PPP1R8 – Protein phosphatase 1 regulatory subunit 8, Sus scrofa

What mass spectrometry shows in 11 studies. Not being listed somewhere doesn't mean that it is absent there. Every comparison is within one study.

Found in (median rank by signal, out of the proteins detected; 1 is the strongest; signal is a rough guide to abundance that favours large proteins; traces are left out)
cecum	no. 1000 of 3500 (1 study)
duodenum	no. 1100 of 3500 (1 study)
ileum	no. 1700 of 3300 (1 study)
pancreatic ductal organoids	no. 2700 of 8300 (1 study)
endometrium	no. 2200 of 5100 (1 study)
peripheral blood mononuclear cells	no. 1700 of 2800 (1 study)
longissimus dorsi muscle	no. 2300 of 5100 (1 study)
lung	no. 2800 of 6100 (1 study)
pituitary gland	no. 2900 of 6400 (1 study)
anterior pituitary cells	no. 3200 of 6400 (1 study)
pancreas	no. 3300 of 6500 (2 studies, 2800 to 3800)
right ventricle	no. 3000 of 5000 (1 study)
right atrium	no. 3100 of 5200 (1 study)
left atrium	no. 3200 of 5200 (1 study)
left ventricle	no. 3200 of 5000 (1 study)

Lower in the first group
6 months vs 0 months old, large-body Lijiang pigs — longissimus dorsi muscle of large-body Lijiang pigs — 1.8× (n=3)
6 months vs 0 months old, small-body Lijiang pigs — longissimus dorsi muscle of small-body Lijiang pigs — 1.5× (n=3)